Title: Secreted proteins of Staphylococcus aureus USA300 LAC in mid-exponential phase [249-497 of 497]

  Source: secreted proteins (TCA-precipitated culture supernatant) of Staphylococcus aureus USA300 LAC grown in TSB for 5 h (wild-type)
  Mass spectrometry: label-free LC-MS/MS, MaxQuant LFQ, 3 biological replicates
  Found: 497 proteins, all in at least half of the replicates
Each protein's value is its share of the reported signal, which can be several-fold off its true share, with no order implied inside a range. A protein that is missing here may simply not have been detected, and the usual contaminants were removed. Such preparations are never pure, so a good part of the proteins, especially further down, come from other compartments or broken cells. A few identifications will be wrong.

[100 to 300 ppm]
  Alanine dehydrogenase 1 (ald1)
  Aspartate--tRNA ligase (aspS)
  Catabolite control protein A (ccpA)
  Chaperone protein ClpB (clpB)
  ATP-dependent Clp protease ATP-binding subunit ClpL (clpL)
  D-lactate dehydrogenase (ddh)
  Purine nucleoside phosphorylase DeoD-type (deoD)
  Type VII secretion system protein EssD (essD)
  3-oxoacyl-[acyl-carrier-protein] synthase 2 (fabF)
  Co-chaperonin GroES (groES)
  Protein GrpE (grpE)
  Penicillin-binding protein 3 (pbp3)
  Aminopeptidase PepS (pepS)
  Histidine-containing protein (ptsH)
  Probable quinol oxidase subunit 2 (qoxA)
  Putative lipoprotein (SAUSA300_0203)
  Polyribonucleotide nucleotidyltransferase (SAUSA300_0486)
  3-hexulose-6-phosphate synthase (SAUSA300_0555)
  Transferrin receptor (SAUSA300_0721)
  Putative cell-division initiation protein (SAUSA300_1086)
  Uncharacterized protein SAUSA300_1119 (SAUSA300_1119)
  NERD domain-containing protein (SAUSA300_1223)
  UPF0337 protein SAUSA300_1582 (SAUSA300_1582)
  Malate dehydrogenase (oxaloacetate-decarboxylating) (SAUSA300_1648)
  Chorismate mutase/phospho-2-dehydro-3-deoxyheptonate aldolase (SAUSA300_1683)
  UPF0457 protein SAUSA300_2132 (SAUSA300_2132)
  Putative transcriptional regulator (SAUSA300_2259)
  Staphylococcal respiratory response protein, SrrA (srrA)
  Single-stranded DNA-binding protein (ssb)
  Signal transduction protein TRAP (traP)
  Glucose-6-phosphate 1-dehydrogenase (zwf)

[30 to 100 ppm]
  ATP synthase subunit b (atpF)
  ATP synthase subunit delta (atpH)
  Carbamoyl-phosphate synthase small chain (carA)
  Coenzyme A disulfide reductase (cdr)
  Coproheme decarboxylase (chdC)
  Cold shock protein CspA (cspA)
  Probable CtpA-like serine protease (ctpA)
  Cysteine--tRNA ligase (cysS)
  D-alanine aminotransferase (dat)
  Peptide deformylase (def)
  Phosphopentomutase (deoB)
  Deoxyribose-phosphate aldolase (deoC)
  D-alanine--D-alanyl carrier protein ligase (dltA)
  Beta sliding clamp (dnaN)
  General stress protein 20U (dps)
  Leader peptide-processing serine protease (epiP)
  Type VII secretion system extracellular protein C (esxC)
  Septation ring formation regulator EzrA (ezrA)
  Beta-ketoacyl-[acyl-carrier-protein] synthase III (fabH)
  3-hydroxyacyl-[acyl-carrier-protein] dehydratase FabZ (fabZ)
  Flotillin-like protein FloA (floA)
  Isopentenyl-diphosphate delta-isomerase (fni)
  GTP cyclohydrolase FolE2 (folE2)
  Fructose specific permease (fruA)
  Cell division protein FtsA (ftsA)
  Cell division protein FtsL (ftsL)
  Glutamyl-tRNA(Gln) amidotransferase subunit A (gatA)
  Aspartyl/glutamyl-tRNA(Asn/Gln) amidotransferase subunit B (gatB)
  Aspartyl/glutamyl-tRNA(Asn/Gln) amidotransferase subunit C (gatC)
  Glycine cleavage system H protein (gcvH)
  Glutamine--fructose-6-phosphate aminotransferase [isomerizing] (glmS)
  Glycine--tRNA ligase (glyQS)
  Guanylate kinase (gmk)
  Cell cycle protein GpsB (gpsB)
  Glutamate dehydrogenase (gudB)
  Histidine--tRNA ligase (hisS)
  Ribosome hibernation promotion factor (hpf)
  HPr kinase/phosphorylase (hprK)
  Hypoxanthine phosphoribosyltransferase (hpt)
  33 kDa chaperonin (hslO)
  Translation initiation factor IF-2 (infB)
  Iron-regulated surface determinant protein B (isdB)
  Lipoyl synthase (lipA)
  Lysine--tRNA ligase (lysS)
  Methionine aminopeptidase (map)
  S-adenosylmethionine synthase (metK)
  Cell shape-determining protein MreC (mreC)
  UDP-N-acetylglucosamine 1-carboxyvinyltransferase (murA)
  Acid sugar phosphatase (nagD)
  Transcription termination/antitermination protein NusA (nusA)
  3-methyl-2-oxobutanoate hydroxymethyltransferase (panB)
  DD-transpeptidase (pbp2)
  Penicillin-binding protein 1 (pbpA)
  Pyridoxal 5'-phosphate synthase subunit PdxT (pdxT)
  Phenylalanine--tRNA ligase alpha subunit (pheS)
  Phenylalanine--tRNA ligase beta subunit (pheT)
  Peptide chain release factor 1 (prfA)
  Ribose-phosphate pyrophosphokinase (prs)
  Phosphoribosylformylglycinamidine synthase subunit PurQ (purQ)
  Orotate phosphoribosyltransferase (pyrE)
  Protein RecA (recA)
  Ribonuclease J 1 (rnj1)
  Ribonuclease J 2 (rnj2)
  Large ribosomal subunit protein uL4 (rplD)
  Large ribosomal subunit protein bL31B (rpmE2)
  RNA polymerase sigma factor SigA (rpoD)
  Probable DNA-directed RNA polymerase subunit delta (rpoE)
  DNA-directed RNA polymerase subunit omega (rpoZ)
  Small ribosomal subunit protein uS12 (rpsL)
  Serine-protein kinase RsbW (rsbW)
  HTH-type transcriptional regulator SarR (sarR)
  Acetoin(diacetyl) reductase (SAUSA300_0129)
  Cell wall surface anchor family protein (SAUSA300_0136)
  ABC transporter, substrate-binding protein (SAUSA300_0231)
  Nitric oxide dioxygenase (SAUSA300_0234)
  YflT domain-containing protein (SAUSA300_0385)
  Exotoxin (SAUSA300_0401)
  Cytosolic protein (SAUSA300_0420)
  Nucleoid-associated protein SAUSA300_0453 (SAUSA300_0453)
  Putative pyridoxal phosphate-dependent acyltransferase (SAUSA300_0535)
  LXG domain-containing protein (SAUSA300_0579)
  Probable transcriptional regulatory protein SAUSA300_0655 (SAUSA300_0655)
  Uncharacterized protein (SAUSA300_0668)
  DoxX family protein (SAUSA300_0692)
  Ribonucleoside-diphosphate reductase (SAUSA300_0716)
  Putative staphylocoagulase (SAUSA300_0773)
  Putative thioredoxin (SAUSA300_0789)
  Enoyl-[acyl-carrier-protein] reductase (SAUSA300_0912)
  Heme ABC transporter permease (SAUSA300_1031)
  Staphylococcal complement inhibitor (SAUSA300_1056)
  Alkaline shock protein 23 (SAUSA300_1118)
  Proline dipeptidase (SAUSA300_1491)
  Usp domain-containing protein (SAUSA300_1652)
  UPF0173 metal-dependent hydrolase SAUSA300_1653 (SAUSA300_1653)
  GAF domain-containing protein (SAUSA300_1665)
  Serine protease HtrA-like (SAUSA300_1674)
  Phenylalanyl-tRNA synthetase (Beta subunit) (SAUSA300_1688)
  YtxH domain-containing protein (SAUSA300_1698)
  HIT family protein (SAUSA300_1787)
  HTH cro/C1-type domain-containing protein (SAUSA300_1797)
  Glucosamine-6-phosphate isomerase (SAUSA300_1804)
  Amino acid ABC transporter, permease/substrate-binding protein (SAUSA300_1808)
  CamS sex pheromone cAM373 (SAUSA300_1884)
  Nicotinate phosphoribosyltransferase (SAUSA300_1894)
  Uncharacterized protein SAUSA300_1902 (SAUSA300_1902)
  Phi77 ORF020-like protein, phage major tail protein (SAUSA300_1934)
  Phi77 ORF045-like protein (SAUSA300_1937)
  Putative aldehyde dehydrogenase (SAUSA300_2076)
  Lytic regulatory protein (SAUSA300_2100)
  Probable uridylyltransferase SAUSA300_2130 (SAUSA300_2130)
  Alkaline shock response membrane anchor protein AmaP (SAUSA300_2144)
  Alpha/beta hydrolase (SAUSA300_2148)
  6-phosphogluconate dehydrogenase, decarboxylating (SAUSA300_2251)
  Putative 2-hydroxyacid dehydrogenase SAUSA300_2254 (SAUSA300_2254)
  Putative formate dehydrogenase SAUSA300_2258 (SAUSA300_2258)
  Oxidoreductase, short chain dehydrogenase/reductase family (SAUSA300_2275)
  Uncharacterized lipoprotein SAUSA300_2315 (SAUSA300_2315)
  Zn-binding lipoprotein adcA-like protein (SAUSA300_2351)
  Uncharacterized protein (SAUSA300_2378)
  Putative lipoprotein (SAUSA300_2403)
  Uncharacterized oxidoreductase SAUSA300_2422 (SAUSA300_2422)
  DUF2188 domain-containing protein (SAUSA300_2447)
  Acyltransferase (SAUSA300_2504)
  Probable transglycosylase SceD (sceD)
  Cell division protein SepF (sepF)
  Iron compound ABC transporter, iron compound-binding protein SirA (sirA)
  Serine protease SplD (splD)
  Signal peptidase I (spsB)
  Succinate--CoA ligase (sucD)
  FeS assembly ATPase SufC (sufC)
  FeS assembly protein SufD (sufD)
  Phosphomethylpyrimidine kinase (thiD)
  Thiol peroxidase (tpx)
  Tryptophan--tRNA ligase (trpS)
  GTP-binding protein (typA)
  Tyrosine--tRNA ligase (tyrS)

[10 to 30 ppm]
  Accessory gene regulator protein A (agrA)
  Alanine--tRNA ligase (alaS)
  Cytosol aminopeptidase (ampA)
  ATP synthase gamma chain (atpG)
  Carbamoyl phosphate synthase large chain (carB)
  ATP-dependent Clp protease ATP-binding subunit ClpX (clpX)
  Cytidine monophosphate kinase (cmk)
  DEAD-box ATP-dependent RNA helicase CshA (cshA)
  Conserved virulence factor B (cvfB)
  Chromosomal replication initiator protein DnaA (dnaA)
  Type VII secretion system extracellular protein B (esxB)
  Malonyl CoA-acyl carrier protein transacylase (fabD)
  Tagatose-6-phosphate kinase (fruB)
  Probable glycine dehydrogenase (decarboxylating) subunit 1 (gcvPA)
  Aerobic glycerol-3-phosphate dehydrogenase (glpD)
  Porphobilinogen deaminase (hemC)
  ATP-dependent protease subunit HslV (hslV)
  S-ribosylhomocysteine lyase (luxS)
  Probable cell wall amidase LytH (lytH)
  N-acetylglucosamine-6-phosphate deacetylase (nagA)
  Oligopeptide permease, peptide-binding protein (opp-1A)
  Peptidase T (pepT)
  Alkaline phosphatase (phoB)
  Non-specific serine/threonine protein kinase (pknB)
  Pyrroline-5-carboxylate reductase (proC)
  Phosphoribosylaminoimidazole-succinocarboxamide synthase (purC)
  N5-carboxyaminoimidazole ribonucleotide mutase (purE)
  Bifunctional purine biosynthesis protein PurH (purH)
  Phosphoribosylformylglycinamidine cyclo-ligase (purM)
  CTP synthase (pyrG)
  Uridylate kinase (pyrH)
  6,7-dimethyl-8-ribityllumazine synthase (ribH)
  Large ribosomal subunit protein uL16 (rplP)
  Anti-sigma factor antagonist (rsbV)
  HTH-type transcriptional regulator SarZ (sarZ)
  Uncharacterized lipoprotein SAUSA300_0100 (SAUSA300_0100/SAUSA300_0102/SAUSA300_0103)
  Staphylococcal accessory regulator (SAUSA300_0114)
  Efem/EfeO family lipoprotein (SAUSA300_0344)
  Putative lipoprotein (SAUSA300_0377)
  Exotoxin (SAUSA300_0403)
  Hydrolase, TatD family (SAUSA300_0468)
  Putative iron compound ABC transporter, iron compound-binding protein (SAUSA300_0598)
  Uncharacterized protein (SAUSA300_0681)
  Putative phosphoesterase SAUSA300_0916 (SAUSA300_0916)
  UPF0637 protein SAUSA300_1006 (SAUSA300_1006)
  Putative exotoxin 1 (SAUSA300_1059)
  Putative exotoxin 4 (SAUSA300_1060)
  Peptidase_M16_C domain-containing protein (SAUSA300_1171)
  Putative glutamyl aminopeptidase (SAUSA300_1261)
  PhiSLT ORF144-like protein, putative lipoprotein (SAUSA300_1436)
  Alkaline shock protein 23 (SAUSA300_1474)
  Putative lipoprotein (SAUSA300_1478)
  Peptidase, rhomboid family (SAUSA300_1509)
  UPF0297 protein SAUSA300_1574 (SAUSA300_1574)
  Putative thioredoxin (SAUSA300_1690)
  DUF4352 domain-containing protein (SAUSA300_1740)
  YtxH domain-containing protein (SAUSA300_1863)
  Aminotransferase (SAUSA300_1916)
  Putative phage-related DNA recombination protein (SAUSA300_1960)
  Phi77 ORF011-like protein, phage transcriptional repressor (SAUSA300_1969)
  NAD(P)-bd_dom domain-containing protein (SAUSA300_2097)
  Alcohol dehydrogenase, zinc-containing (SAUSA300_2147)
  Uncharacterized hydrolase SAUSA300_2518 (SAUSA300_2518)
  3-dmu-9_3-mt domain-containing protein (SAUSA300_2529)
  Acyl-CoA synthetase (SAUSA300_2542)
  UPF0312 protein SAUSA300_2620 (SAUSA300_2620)
  Serine-rich adhesin for platelets (sraP)
  L-threonine dehydratase catabolic TdcB (tdcB)
  Threonine synthase (thrC)

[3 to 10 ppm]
  Biotin carboxyl carrier protein of acetyl-CoA carboxylase (accB)
  Adenine phosphoribosyltransferase (apt)
  FMN-dependent NADH:quinone oxidoreductase (azoR)
  Delta-aminolevulinic acid dehydratase (hemB)
  Iron-regulated surface determinant protein C (isdC)
  Octanoyltransferase LipM (lipM)
  tRNA-specific 2-thiouridylase MnmA (mnmA)
  Molybdenum cofactor biosynthesis protein B (moaB)
  Peptide methionine sulfoxide reductase regulator MsrR (msrR)
  NH(3)-dependent NAD(+) synthetase (nadE)
  Hydrolase, haloacid dehalogenase-like family (SAUSA300_1229)
  NERD domain-containing protein (SAUSA300_1729)

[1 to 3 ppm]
  Aldehyde-alcohol dehydrogenase (adhE)